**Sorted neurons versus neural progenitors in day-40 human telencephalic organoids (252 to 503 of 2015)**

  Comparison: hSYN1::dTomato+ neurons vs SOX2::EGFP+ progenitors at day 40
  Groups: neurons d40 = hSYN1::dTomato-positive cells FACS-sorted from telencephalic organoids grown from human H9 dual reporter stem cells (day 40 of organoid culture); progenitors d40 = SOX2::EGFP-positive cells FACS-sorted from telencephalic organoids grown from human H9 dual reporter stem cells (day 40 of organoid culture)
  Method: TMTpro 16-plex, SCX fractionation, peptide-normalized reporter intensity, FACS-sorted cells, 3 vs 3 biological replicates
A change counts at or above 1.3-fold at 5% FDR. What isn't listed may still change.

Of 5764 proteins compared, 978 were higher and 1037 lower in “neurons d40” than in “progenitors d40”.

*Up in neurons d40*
Symbol	Protein	Fold change	Consistent replicates
ATP6V1G2	V-type proton ATPase subunit G 2	2.4-fold	3/3
CPNE6	Copine-6	2.4-fold	3/3
STX1B	Syntaxin-1B	2.4-fold	3/3
DACT1	Dapper homolog 1	2.4-fold	3/3
PAK3	Serine/threonine-protein kinase PAK 3	2.4-fold	3/3
KIAA0513	Uncharacterized protein KIAA0513	2.4-fold	3/3
MT-ATP8	ATP synthase F(0) complex subunit 8	2.4-fold	3/3
SEPTIN6	Septin-6	2.4-fold	3/3
RUFY3	Protein RUFY3	2.4-fold	3/3
SSBP2	Single-stranded DNA-binding protein 2	2.4-fold	3/3
CRMP1	Dihydropyrimidinase-related protein 1	2.4-fold	3/3
SMIM13	Small integral membrane protein 13	2.4-fold	3/3
AP3B2	AP-3 complex subunit beta-2	2.4-fold	3/3
GDI1	Rab GDP dissociation inhibitor alpha	2.4-fold	3/3
IDS	Iduronate 2-sulfatase	2.4-fold	3/3
NRXN2	Neurexin-2	2.4-fold	3/3
SEZ6L	Seizure 6-like protein	2.4-fold	3/3
ARPP21	cAMP-regulated phosphoprotein 21	2.4-fold	3/3
PRKACB	cAMP-dependent protein kinase catalytic subunit beta	2.3-fold	3/3
DGKE	Diacylglycerol kinase epsilon	2.3-fold	3/3
SIPA1L2	Signal-induced proliferation-associated 1-like protein 2	2.3-fold	3/3
VHL	von Hippel-Lindau disease tumor suppressor	2.3-fold	3/3
SS18L1	Calcium-responsive transactivator	2.3-fold	3/3
ANK3	Ankyrin-3	2.3-fold	3/3
SSTR2	Somatostatin receptor type 2	2.3-fold	3/3
NEFL	Neurofilament light polypeptide	2.3-fold	3/3
DPF1	Zinc finger protein neuro-d4	2.3-fold	3/3
DNAJC6	Auxilin	2.3-fold	3/3
TMCC1	Transmembrane and coiled-coil domains protein 1	2.3-fold	3/3
H2AC21	Histone H2A type 2-B	2.3-fold	3/3
PAK5	Serine/threonine-protein kinase PAK 5	2.3-fold	3/3
STX7	Syntaxin-7	2.3-fold	3/3
KRAS	GTPase KRas	2.3-fold	3/3
PTBP3	Polypyrimidine tract-binding protein 3	2.3-fold	3/3
INPP1	Inositol polyphosphate 1-phosphatase	2.3-fold	3/3
NAP1L5	Nucleosome assembly protein 1-like 5	2.3-fold	3/3
NACAD	NAC-alpha domain-containing protein 1	2.3-fold	3/3
CEP170	Centrosomal protein of 170 kDa	2.2-fold	3/3
APLP1	Amyloid beta precursor like protein 1	2.2-fold	3/3
REEP5	Receptor expression-enhancing protein 5	2.2-fold	3/3
XKR7	XK-related protein 7	2.2-fold	3/3
DOCK3	Dedicator of cytokinesis protein 3	2.2-fold	3/3
CYGB	Cytoglobin	2.2-fold	3/3
CACNB1	Voltage-dependent L-type calcium channel subunit beta-1	2.2-fold	3/3
PDE4DIP	Myomegalin	2.2-fold	3/3
DLG3	Disks large homolog 3	2.2-fold	3/3
MAPK8	Mitogen-activated protein kinase 8	2.2-fold	3/3
PRKX	cAMP-dependent protein kinase catalytic subunit PRKX	2.2-fold	3/3
KALRN	Kalirin	2.2-fold	3/3
TNIK	TRAF2 and NCK-interacting protein kinase	2.2-fold	3/3
AFAP1	Actin filament-associated protein 1	2.2-fold	3/3
ELAVL4	ELAV-like protein 4	2.2-fold	3/3
GDPD1	Lysophospholipase D GDPD1	2.2-fold	3/3
PIP4P2	Type 2 phosphatidylinositol 4,5-bisphosphate 4-phosphatase	2.2-fold	3/3
NBEA	Neurobeachin	2.2-fold	3/3
HDGFL3	Hepatoma-derived growth factor-related protein 3	2.2-fold	3/3
VGF	Neurosecretory protein VGF	2.2-fold	3/3
CEND1	Cell cycle exit and neuronal differentiation protein 1	2.2-fold	3/3
SYP	Synaptophysin	2.2-fold	3/3
TANC2	Protein TANC2	2.2-fold	3/3
YWHAH	14-3-3 protein eta	2.1-fold	3/3
GLS	Glutaminase kidney isoform, mitochondrial	2.1-fold	3/3
ACOT7	Cytosolic acyl coenzyme A thioester hydrolase	2.1-fold	3/3
ENO2	Gamma-enolase	2.1-fold	3/3
FKBP1A	Peptidyl-prolyl cis-trans isomerase FKBP1A	2.1-fold	3/3
MYT1	Myelin transcription factor 1	2.1-fold	3/3
UCHL1	Ubiquitin carboxyl-terminal hydrolase isozyme L1	2.1-fold	3/3
PRKCE	Protein kinase C epsilon type	2.1-fold	3/3
SP4	Transcription factor Sp4	2.1-fold	3/3
DYNC1LI2	Cytoplasmic dynein 1 light intermediate chain 2	2.1-fold	3/3
L1CAM	Neural cell adhesion molecule L1	2.1-fold	3/3
PGAP1	GPI inositol-deacylase	2.1-fold	3/3
CBX6	Chromobox protein homolog 6	2.1-fold	3/3
COA7	Cytochrome c oxidase assembly factor 7	2.1-fold	3/3
TMSB10	Thymosin beta-10	2.1-fold	3/3
ATP6V0D1	V-type proton ATPase subunit d 1	2.1-fold	3/3
TMEM121B	Transmembrane protein 121B	2.1-fold	3/3
NOL4	Nucleolar protein 4	2.1-fold	3/3
CLVS2	Clavesin-2	2.1-fold	3/3
TMEM63B	Mechanosensitive cation channel TMEM63B	2.1-fold	3/3
RC3H2	Roquin-2	2.1-fold	3/3
LMBRD2	G-protein coupled receptor-associated protein LMBRD2	2.1-fold	3/3
OPTN	Optineurin	2.1-fold	3/3
CAMKV	CaM kinase-like vesicle-associated protein	2.1-fold	3/3
PPP2R5B	Serine/threonine-protein phosphatase 2A 56 kDa regulatory subunit beta isoform	2.1-fold	3/3
DLG4	Disks large homolog 4	2.1-fold	3/3
FMC1	Protein FMC1 homolog	2.1-fold	3/3
B4GALNT1	Beta-1,4 N-acetylgalactosaminyltransferase 1	2.1-fold	3/3
ELAVL2	ELAV-like protein 2	2.1-fold	3/3
AKAP9	A-kinase anchor protein 9	2.1-fold	3/3
ATL1	Atlastin-1	2.1-fold	3/3
UBE2H	Ubiquitin-conjugating enzyme E2 H	2-fold	3/3
TMEM205	Transmembrane protein 205	2-fold	3/3
WBP2	WW domain-binding protein 2	2-fold	3/3
ADD2	Beta-adducin	2-fold	3/3
MAPRE2	Microtubule-associated protein RP/EB family member 2	2-fold	3/3
HMG20A	High mobility group protein 20A	2-fold	3/3
SORBS2	Sorbin and SH3 domain-containing protein 2	2-fold	3/3
C2CD2L	Phospholipid transfer protein C2CD2L	2-fold	3/3
SRCIN1	SRC kinase signaling inhibitor 1	2-fold	3/3
CLASP2	CLIP-associating protein 2	2-fold	3/3
GRIA1	Glutamate receptor 1	2-fold	3/3
STMN3	Stathmin-3	2-fold	3/3
BORCS6	BLOC-1-related complex subunit 6	2-fold	3/3
HMGA1	High mobility group protein HMG-I/HMG-Y	2-fold	3/3
CRIP2	Cysteine-rich protein 2	2-fold	3/3
NCDN	Neurochondrin	2-fold	3/3
IRGQ	Immunity-related GTPase family Q protein	2-fold	3/3
CADM2	Cell adhesion molecule 2	2-fold	3/3
CPE	Carboxypeptidase E	2-fold	3/3
REM2	GTP-binding protein REM 2	2-fold	3/3
FAM241B	Protein FAM241B	2-fold	3/3
ITFG1	T-cell immunomodulatory protein	2-fold	3/3
SECISBP2	Selenocysteine insertion sequence-binding protein 2	2-fold	3/3
VMA12	Vacuolar ATPase assembly protein VMA12	2-fold	3/3
HSDL1	Inactive hydroxysteroid dehydrogenase-like protein 1	2-fold	3/3
MAP1LC3B	Microtubule-associated protein 1 light chain 3 beta	2-fold	3/3
PTPN1	Tyrosine-protein phosphatase non-receptor type 1	2-fold	3/3
PIK3R2	Phosphatidylinositol 3-kinase regulatory subunit beta	2-fold	3/3
CORO1C	Coronin-1C	2-fold	3/3
ELAPOR1	Endosome/lysosome-associated apoptosis and autophagy regulator 1	2-fold	3/3
MCEE	Methylmalonyl-CoA epimerase, mitochondrial	2-fold	3/3
COX6C	Cytochrome c oxidase subunit 6C	2-fold	3/3
PPFIA2	Liprin-alpha-2	2-fold	3/3
WDR47	WD repeat-containing protein 47	2-fold	3/3
FDX2	Ferredoxin-2, mitochondrial	2-fold	3/3

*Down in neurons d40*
Gene	Name	Fold change	Consistent replicates
RFC4	Replication factor C subunit 4	2.6-fold	3/3
SEPTIN10	Septin-10	2.6-fold	3/3
PALS1	Protein PALS1	2.6-fold	3/3
MPDZ	Multiple PDZ domain protein	2.6-fold	3/3
TPX2	Targeting protein for Xklp2	2.6-fold	3/3
RFC5	Replication factor C subunit 5	2.6-fold	3/3
STON1	Stonin-1	2.5-fold	3/3
PSMC3IP	Homologous-pairing protein 2 homolog	2.5-fold	3/3
CMBL	Carboxymethylenebutenolidase homolog	2.5-fold	3/3
LZTFL1	Leucine zipper transcription factor-like protein 1	2.5-fold	3/3
PACC1	Proton-activated chloride channel	2.5-fold	3/3
SCAF11	Protein SCAF11	2.5-fold	3/3
EIF5A	Eukaryotic translation initiation factor 5A-1	2.5-fold	3/3
NCAPH	Condensin complex subunit 2	2.5-fold	3/3
WDHD1	WD repeat and HMG-box DNA-binding protein 1	2.5-fold	3/3
CRTAP	Cartilage-associated protein	2.5-fold	3/3
TYMS	Thymidylate synthase	2.5-fold	3/3
NFKB2	Nuclear factor NF-kappa-B p100 subunit	2.5-fold	3/3
P4HA1	Prolyl 4-hydroxylase subunit alpha-1	2.5-fold	3/3
ANP32E	Acidic leucine-rich nuclear phosphoprotein 32 family member E	2.5-fold	3/3
DCTPP1	dCTP pyrophosphatase 1	2.5-fold	3/3
CDAN1	Codanin-1	2.5-fold	3/3
CENPU	Centromere protein U	2.5-fold	3/3
PLPP3	Phospholipid phosphatase 3	2.5-fold	3/3
RB1	Retinoblastoma-associated protein	2.5-fold	3/3
PLOD2	Procollagen-lysine,2-oxoglutarate 5-dioxygenase 2	2.5-fold	3/3
TRIM25	E3 ubiquitin/ISG15 ligase TRIM25	2.5-fold	3/3
TMEM230	Transmembrane protein 230	2.5-fold	3/3
POLR1F	DNA-directed RNA polymerase I subunit RPA43	2.5-fold	3/3
CHRAC1	Chromatin accessibility complex protein 1	2.4-fold	3/3
SOX3	Transcription factor SOX-3	2.4-fold	3/3
CASP6	Caspase-6	2.4-fold	3/3
CNPY4	Protein canopy homolog 4	2.4-fold	3/3
NUSAP1	Nucleolar and spindle-associated protein 1	2.4-fold	3/3
CD99	CD99 antigen	2.4-fold	3/3
KRT8	Keratin, type II cytoskeletal 8	2.4-fold	3/3
SLC16A1	Monocarboxylate transporter 1	2.4-fold	3/3
ELOVL5	Very long chain fatty acid elongase 5	2.4-fold	3/3
TMEM97	Sigma intracellular receptor 2	2.4-fold	3/3
FLNA	Filamin-A	2.4-fold	3/3
TRIM56	E3 ubiquitin-protein ligase TRIM56	2.4-fold	3/3
GPR89A	Golgi pH regulator A	2.4-fold	3/3
RACGAP1	Rac GTPase-activating protein 1	2.4-fold	3/3
NR2E1	Nuclear receptor subfamily 2 group E member 1	2.4-fold	3/3
TCF3	Transcription factor E2-alpha	2.4-fold	3/3
CENPF	Centromere protein F	2.4-fold	3/3
TIMELESS	Protein timeless homolog	2.4-fold	3/3
SNX5	Sorting nexin-5	2.4-fold	3/3
PARVA	Alpha-parvin	2.4-fold	3/3
AKAP12	A-kinase anchor protein 12	2.4-fold	3/3
TJP1	Tight junction protein 1	2.4-fold	3/3
CRABP2	Cellular retinoic acid-binding protein 2	2.4-fold	3/3
LHX2	LIM/homeobox protein Lhx2	2.4-fold	3/3
CKAP2	Cytoskeleton-associated protein 2	2.3-fold	3/3
AFG2A	ATPase family gene 2 protein homolog A	2.3-fold	3/3
GPX7	Glutathione peroxidase 7	2.3-fold	3/3
HMGN5	High mobility group nucleosome-binding domain-containing protein 5	2.3-fold	3/3
ATPAF2	ATP synthase mitochondrial F1 complex assembly factor 2	2.3-fold	3/3
NHERF1	Na(+)/H(+) exchange regulatory cofactor NHE-RF1	2.3-fold	3/3
HM13	Signal peptide peptidase	2.3-fold	3/3
RNASEH2B	Ribonuclease H2 subunit B	2.3-fold	3/3
QKI	KH domain-containing RNA-binding protein QKI	2.3-fold	3/3
PLEKHA7	Pleckstrin homology domain-containing family A member 7	2.3-fold	3/3
UBE2C	Ubiquitin-conjugating enzyme E2 C	2.3-fold	3/3
RFC2	Replication factor C subunit 2	2.3-fold	3/3
VIM	Vimentin	2.3-fold	3/3
PHGDH	D-3-phosphoglycerate dehydrogenase	2.3-fold	3/3
DNAJB4	DnaJ homolog subfamily B member 4	2.3-fold	3/3
MFSD10	Major facilitator superfamily domain-containing protein 10	2.3-fold	3/3
IQGAP1	Ras GTPase-activating-like protein IQGAP1	2.3-fold	3/3
CHTF18	Chromosome transmission fidelity protein 18 homolog	2.3-fold	3/3
CECR2	Chromatin remodeling regulator CECR2	2.3-fold	3/3
PLEKHA5	Pleckstrin homology domain-containing family A member 5	2.3-fold	3/3
NCAPH2	Condensin-2 complex subunit H2	2.3-fold	3/3
GSTM1	Glutathione S-transferase Mu 1	2.3-fold	3/3
RCN1	Reticulocalbin-1	2.3-fold	3/3
EPS15	Epidermal growth factor receptor substrate 15	2.3-fold	3/3
KIFC1	Kinesin-like protein KIFC1	2.3-fold	3/3
IQGAP3	Ras GTPase-activating-like protein IQGAP3	2.3-fold	3/3
MAVS	Mitochondrial antiviral-signaling protein	2.3-fold	3/3
PGM1	Phosphoglucomutase-1	2.2-fold	3/3
CIP2A	Protein CIP2A	2.2-fold	3/3
ZCCHC9	Zinc finger CCHC domain-containing protein 9	2.2-fold	3/3
TBC1D1	TBC1 domain family member 1	2.2-fold	3/3
COA4	Cytochrome c oxidase assembly factor 4 homolog, mitochondrial	2.2-fold	3/3
POLD2	DNA polymerase delta subunit 2	2.2-fold	3/3
CDK2	Cyclin-dependent kinase 2	2.2-fold	3/3
RPA2	Replication protein A 32 kDa subunit	2.2-fold	3/3
KIF11	Kinesin-like protein KIF11	2.2-fold	3/3
DPM3	Dolichol-phosphate mannosyltransferase subunit 3	2.2-fold	3/3
CNNM3	Metal transporter CNNM3	2.2-fold	3/3
RFC1	Replication factor C subunit 1	2.2-fold	3/3
RIF1	Telomere-associated protein RIF1	2.2-fold	3/3
ASF1A	Histone chaperone ASF1A	2.2-fold	3/3
ITGA6	Integrin alpha-6	2.2-fold	3/3
DDX51	ATP-dependent RNA helicase DDX51	2.2-fold	3/3
ALDH1A2	Retinal dehydrogenase 2	2.2-fold	3/3
MAP3K20	Mitogen-activated protein kinase kinase kinase 20	2.2-fold	3/3
KNTC1	Kinetochore-associated protein 1	2.2-fold	3/3
JAM3	Junctional adhesion molecule C	2.2-fold	3/3
LAMB2	Laminin subunit beta-2	2.2-fold	3/3
RAB13	Ras-related protein Rab-13	2.2-fold	3/3
GULP1	PTB domain-containing engulfment adapter protein 1	2.2-fold	3/3
STON2	Stonin-2	2.2-fold	3/3
CASP2	Caspase-2	2.2-fold	3/3
SP1	Transcription factor Sp1	2.2-fold	3/3
PPP2R5A	Serine/threonine-protein phosphatase 2A 56 kDa regulatory subunit alpha isoform	2.2-fold	3/3
WDR76	WD repeat-containing protein 76	2.2-fold	3/3
AK6	Adenylate kinase isoenzyme 6	2.2-fold	3/3
PXDN	Peroxidasin homolog	2.2-fold	3/3
ACBD7	Acyl-CoA-binding domain-containing protein 7	2.2-fold	3/3
ARMC9	LisH domain-containing protein ARMC9	2.1-fold	3/3
NCAPD3	Condensin-2 complex subunit D3	2.1-fold	3/3
RPA3	Replication protein A 14 kDa subunit	2.1-fold	3/3
AHNAK	Neuroblast differentiation-associated protein AHNAK	2.1-fold	3/3
CALD1	Caldesmon	2.1-fold	3/3
SEPTIN9	Septin-9	2.1-fold	3/3
SCD	Stearoyl-CoA desaturase	2.1-fold	3/3
SEMA5B	Semaphorin-5B	2.1-fold	3/3
CDCA5	Sororin	2.1-fold	3/3
ETV6	Transcription factor ETV6	2.1-fold	3/3
ERI1	3'-5' exoribonuclease 1	2.1-fold	3/3
HMG20B	SWI/SNF-related matrix-associated actin-dependent regulator of chromatin subfamily E member 1-related	2.1-fold	3/3
C1orf174	UPF0688 protein C1orf174	2.1-fold	3/3
ALDH16A1	Aldehyde dehydrogenase family 16 member A1	2.1-fold	3/3
IPO8	Importin-8	2.1-fold	3/3